## CTHT_0044440 (RNA recognition motif-containing protein) in Chaetomium thermophilum [G0S940]

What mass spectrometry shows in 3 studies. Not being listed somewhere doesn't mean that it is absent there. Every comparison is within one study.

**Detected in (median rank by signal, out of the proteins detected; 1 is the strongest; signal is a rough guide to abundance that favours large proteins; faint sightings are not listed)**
- cultured cells  rank 440 of 5000 (1 study)
- mycelium  rank 600 of 3700 (1 study)

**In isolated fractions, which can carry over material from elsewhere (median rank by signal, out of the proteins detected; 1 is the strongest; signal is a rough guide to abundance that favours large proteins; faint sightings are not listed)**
- cultured cells, high-molecular-weight SEC fractions  rank 220 of 3000 (1 study)